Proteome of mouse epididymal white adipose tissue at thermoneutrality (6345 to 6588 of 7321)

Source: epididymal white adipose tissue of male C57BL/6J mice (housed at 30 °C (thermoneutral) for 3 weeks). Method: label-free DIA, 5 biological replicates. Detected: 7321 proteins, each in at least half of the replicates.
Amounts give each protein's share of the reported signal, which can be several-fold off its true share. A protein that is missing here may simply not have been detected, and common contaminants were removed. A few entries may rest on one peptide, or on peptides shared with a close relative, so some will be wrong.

6345. Ttc33 [3.6 ppm]
6346. Tspan6 [3.6 ppm]
6347. Ftsj1 [3.6 ppm]
6348. Crppa [3.6 ppm]
6349. Arhgef10l/Arhgef10 [3.6 ppm]
6350. Pigo [3.6 ppm]
6351. Cldn5 [3.6 ppm]
6352. Pla1a [3.6 ppm]
6353. Dpep2 [3.6 ppm]
6354. Dimt1 [3.5 ppm]
6355. Gtf3c2 [3.5 ppm]
6356. Tulp3 [3.5 ppm]
6357. Lire1/Fnbp1 [3.5 ppm]
6358. Coprs [3.5 ppm]
6359. Iws1 [3.5 ppm]
6360. Ftsj3 [3.5 ppm]
6361. Atxn1 [3.5 ppm]
6362. Tnk2 [3.5 ppm]
6363. S100a8 [3.5 ppm]
6364. Pan3 [3.5 ppm]
6365. Tmem129 [3.5 ppm]
6366. Ssh3 [3.5 ppm]
6367. Irs2 [3.5 ppm]
6368. Ints2 [3.5 ppm]
6369. Ptpn18 [3.5 ppm]
6370. Specc1 [3.5 ppm]
6371. Dse [3.5 ppm]
6372. Ctu2 [3.5 ppm]
6373. Micu2 [3.5 ppm]
6374. Hmg20a [3.5 ppm]
6375. Usp32 [3.5 ppm]
6376. Card10 [3.5 ppm]
6377. Chtop [3.5 ppm]
6378. Slc38a7 [3.5 ppm]
6379. Brat1 [3.5 ppm]
6380. Dnaaf10 [3.5 ppm]
6381. Plcl2 [3.5 ppm]
6382. Ppp1r10 [3.5 ppm]
6383. Mlxipl [3.5 ppm]
6384. Snx21 [3.5 ppm]
6385. Bcar3 [3.5 ppm]
6386. Gipc1 [3.4 ppm]
6387. Zcchc24 [3.4 ppm]
6388. Phax [3.4 ppm]
6389. Bmpr2 [3.4 ppm]
6390. Jtb [3.4 ppm]
6391. Ints11 [3.4 ppm]
6392. Snrk [3.4 ppm]
6393. Pomgnt2 [3.4 ppm]
6394. Il4i1 [3.4 ppm]
6395. Dennd5b [3.4 ppm]
6396. Mrpl54 [3.4 ppm]
6397. Q9CWU4 UPF0690 protein C1orf52 homolog [3.4 ppm]
6398. Mier1 [3.4 ppm]
6399. Coq10b [3.4 ppm]
6400. Chchd4 [3.4 ppm]
6401. Alg3 [3.4 ppm]
6402. Marcksl1 [3.4 ppm]
6403. Afap1l2 [3.4 ppm]
6404. Grcc10 [3.4 ppm]
6405. Cd84 [3.4 ppm]
6406. Nup188 [3.4 ppm]
6407. Kctd6 [3.4 ppm]
6408. Nop2 [3.4 ppm]
6409. Tex2 [3.4 ppm]
6410. Th [3.4 ppm]
6411. Gpatch11 [3.4 ppm]
6412. Patl1 [3.4 ppm]
6413. Pdpn [3.3 ppm]
6414. C2cd2 [3.3 ppm]
6415. Gpr89 [3.3 ppm]
6416. Scamp5 [3.3 ppm]
6417. Sh3bp4 [3.3 ppm]
6418. Entpd6 [3.3 ppm]
6419. Pja2 [3.3 ppm]
6420. Rdh10 [3.3 ppm]
6421. Scarf1 [3.3 ppm]
6422. Emg1 [3.3 ppm]
6423. Sp110 [3.3 ppm]
6424. Tasor [3.3 ppm]
6425. Wipf2 [3.3 ppm]
6426. Dph6 [3.3 ppm]
6427. Cdhr2 [3.3 ppm]
6428. Mtres1 [3.3 ppm]
6429. Yod1 [3.3 ppm]
6430. Rb1cc1 [3.3 ppm]
6431. Ankrd28 [3.3 ppm]
6432. Adcy9 [3.3 ppm]
6433. Sh3d19 [3.3 ppm]
6434. Sgf29 [3.3 ppm]
6435. Zfand1 [3.3 ppm]
6436. Angptl4 [3.3 ppm]
6437. Ppp1r11 [3.3 ppm]
6438. Ttpa [3.3 ppm]
6439. Ap3s2 [3.3 ppm]
6440. Ophn1 [3.3 ppm]
6441. Rgs3 [3.3 ppm]
6442. Mrps7 [3.3 ppm]
6443. Rprd2 [3.3 ppm]
6444. Fnbp4 [3.3 ppm]
6445. Cox17 [3.3 ppm]
6446. Ighv1-62-3/Ighv1-72 [3.3 ppm]
6447. Lyz1 [3.3 ppm]
6448. Zc3h18 [3.2 ppm]
6449. Slc46a1 [3.2 ppm]
6450. Chd2 [3.2 ppm]
6451. Slpi [3.2 ppm]
6452. Septin1 [3.2 ppm]
6453. Zc2hc1a [3.2 ppm]
6454. Armcx3 [3.2 ppm]
6455. Atg4c [3.2 ppm]
6456. Stk11 [3.2 ppm]
6457. Plin2 [3.2 ppm]
6458. Rnd3 [3.2 ppm]
6459. Hvcn1 [3.2 ppm]
6460. Immp1l [3.2 ppm]
6461. Saal1 [3.2 ppm]
6462. Tnrc6b [3.2 ppm]
6463. Trabd [3.2 ppm]
6464. Tmem94 [3.2 ppm]
6465. Dtx2 [3.2 ppm]
6466. Kdelr2 [3.2 ppm]
6467. Axl [3.2 ppm]
6468. Nedd9 [3.2 ppm]
6469. Etfbkmt [3.2 ppm]
6470. Snupn [3.2 ppm]
6471. Gmeb1 [3.2 ppm]
6472. Ptdss1 [3.1 ppm]
6473. Isg20 [3.1 ppm]
6474. Itgal [3.1 ppm]
6475. Hmbox1 [3.1 ppm]
6476. Ralgapa1 [3.1 ppm]
6477. Usp33 [3.1 ppm]
6478. Rbm34 [3.1 ppm]
6479. Fam210b [3.1 ppm]
6480. Mettl1 [3.1 ppm]
6481. Col11a1 [3.1 ppm]
6482. Ccnh [3.1 ppm]
6483. Man1b1 [3.1 ppm]
6484. Cyp4a12a [3.1 ppm]
6485. Prrx1 [3.1 ppm]
6486. Gulo [3.1 ppm]
6487. Otub2 [3.1 ppm]
6488. Tmem35b [3.1 ppm]
6489. Wbp11 [3.1 ppm]
6490. Cyp2c50 [3.1 ppm]
6491. Fcgr3 [3.1 ppm]
6492. Metap1d [3.1 ppm]
6493. Lrrc8d [3.1 ppm]
6494. Trmt6 [3.1 ppm]
6495. Fchsd2 [3.1 ppm]
6496. Manbal [3.1 ppm]
6497. Gldc [3.1 ppm]
6498. Mcf2l [3.1 ppm]
6499. Pde1b [3.1 ppm]
6500. Tpst2 [3.1 ppm]
6501. Rnaseh2c [3.1 ppm]
6502. Ubr5 [3.1 ppm]
6503. Itga2 [3.1 ppm]
6504. Ccl6 [3.1 ppm]
6505. Ddx20 [3.1 ppm]
6506. Klb [3.1 ppm]
6507. Med28 [3 ppm]
6508. Angel2 [3 ppm]
6509. Unk [3 ppm]
6510. Asah2 [3 ppm]
6511. Prepl [3 ppm]
6512. Mgp [3 ppm]
6513. Lrp6 [3 ppm]
6514. Prxl2c [3 ppm]
6515. Wdr35 [3 ppm]
6516. Smg5 [3 ppm]
6517. Hif1an [3 ppm]
6518. Wdr47 [3 ppm]
6519. Eif1ad [3 ppm]
6520. Smad5 [3 ppm]
6521. Ptpn2 [3 ppm]
6522. Mthfd2l [3 ppm]
6523. Pcmtd2 [3 ppm]
6524. Pole4 [3 ppm]
6525. Arnt [3 ppm]
6526. Rtf2 [3 ppm]
6527. Mapkap1 [3 ppm]
6528. Ttc28 [3 ppm]
6529. Stx1b [3 ppm]
6530. C1qtnf1 [3 ppm]
6531. Carmil1 [3 ppm]
6532. Mrpl32 [3 ppm]
6533. Rem1 [3 ppm]
6534. Phip [3 ppm]
6535. Nme4 [3 ppm]
6536. Ushbp1 [3 ppm]
6537. Rcl1 [3 ppm]
6538. Ppip5k2 [3 ppm]
6539. Igf1r [3 ppm]
6540. Slc35f2 [3 ppm]
6541. Rhbdf1 [3 ppm]
6542. Phaf1 [3 ppm]
6543. Padi2 [3 ppm]
6544. Taf5 [3 ppm]
6545. Nip7 [2.9 ppm]
6546. Sdc1 [2.9 ppm]
6547. Dbil5 [2.9 ppm]
6548. Ceacam1/Ceacam2 [2.9 ppm]
6549. Ctif [2.9 ppm]
6550. Nelfa [2.9 ppm]
6551. Pnn [2.9 ppm]
6552. Gna12 [2.9 ppm]
6553. Morc3 [2.9 ppm]
6554. Pou2f1 [2.9 ppm]
6555. Ap4m1 [2.9 ppm]
6556. Mars2 [2.9 ppm]
6557. Zmynd11 [2.9 ppm]
6558. Agpat4 [2.9 ppm]
6559. Col4a4 [2.9 ppm]
6560. Cdc42ep5 [2.9 ppm]
6561. Notch1 [2.9 ppm]
6562. Rnf135 [2.9 ppm]
6563. Nbn [2.9 ppm]
6564. Rbm42 [2.9 ppm]
6565. Nr2c2 [2.9 ppm]
6566. Ctu1 [2.9 ppm]
6567. Cblb [2.9 ppm]
6568. Golm1 [2.9 ppm]
6569. Als2 [2.9 ppm]
6570. Rngtt [2.9 ppm]
6571. Tifa [2.9 ppm]
6572. Mkrn1 [2.9 ppm]
6573. Cyp2a5/Cyp2a12 [2.9 ppm]
6574. Reg1 [2.9 ppm]
6575. Med10 [2.9 ppm]
6576. Sin3b [2.9 ppm]
6577. Calhm2 [2.9 ppm]
6578. Itga9 [2.9 ppm]
6579. Lcn10 [2.9 ppm]
6580. Rapgef2 [2.9 ppm]
6581. Rnf5 [2.9 ppm]
6582. Slc2a3 [2.9 ppm]
6583. Supt7l [2.8 ppm]
6584. Mogat2 [2.8 ppm]
6585. Chml [2.8 ppm]
6586. Slc35e1 [2.8 ppm]
6587. Arhgap22 [2.8 ppm]
6588. Plaur [2.8 ppm]